# 6-Hydroxykynurenic acid

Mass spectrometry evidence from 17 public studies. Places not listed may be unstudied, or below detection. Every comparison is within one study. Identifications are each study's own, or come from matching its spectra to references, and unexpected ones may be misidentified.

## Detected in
  blood plasma (Homo sapiens)	2 studies
  red blood cells (Homo sapiens)	2 studies
  blood plasma (Mus musculus)	2 studies
  blood serum (Mus musculus)	2 studies
  induced neurons (Homo sapiens)	1 study
  cerebrospinal fluid (Homo sapiens)	1 study
  blood serum (Homo sapiens)	1 study
  MDA-MB-453 cells (Homo sapiens)	1 study
  BT-549 cells (Homo sapiens)	1 study
  blood (Homo sapiens)	1 study
  platelets (Homo sapiens)	1 study
  lung (Mus musculus)	1 study
  feces (Mus musculus)	1 study
  heart (Mus musculus)	1 study
  kidney (Mus musculus)	1 study
  duodenum (Mus musculus)	1 study
  brain (Mus musculus)	1 study
  CAR-T cells (Mus musculus)	1 study
  liver (Mus musculus)	1 study
  spleen (Mus musculus)	1 study
  bone marrow-derived macrophages (Mus musculus)	1 study
  bone marrow-derived macrophages (Mus musculus with Escherichia coli)	1 study
  feces (microbial community with Mus musculus)	1 study

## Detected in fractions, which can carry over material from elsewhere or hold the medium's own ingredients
  SUM159PT cells, culture medium (Homo sapiens)	1 study

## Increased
  7 Gy irradiation vs not irradiated, both after saline infusion, in stool of mice: 2.8x (n=4)
  8 Gy irradiation vs not irradiated, both after saline infusion, in stool of mice: 3.6x (n=4)
  10 Gy irradiation vs not irradiated, both after saline infusion, in stool of mice: 3.2x (n=4)
  10 Gy irradiation vs not irradiated, both after iron dextran infusion, in stool of mice: 2.5x (n=4)
  11 Gy irradiation vs not irradiated, both after iron dextran infusion, in stool of mice: 2.6x (n=4)
  TNFα + IL1β vs vehicle, 48 h, attached, in human MDA-MB-453 breast cancer cells cultured with 13C11-tryptophan: 2.2x (n=3)
  42 days of cold storage vs 1 day, in leukodepleted packed red blood cells from healthy adult donors in ACD-A/AS-3 additive solution, cold-stored: 5.4x (n=6)

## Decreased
  11 Gy irradiation vs not irradiated, iron-loaded, in blood plasma of mice: 6.4x (n=5)
  MCJ knockout vs wild type, in CD8 CAR-T cells recovered from bone marrow of leukemia-bearing mice: 1.8x (n=3)
  TDO2 overexpression vs empty vector, in conditioned culture medium of human SUM159PT breast cancer cells: 2.2x (n=3)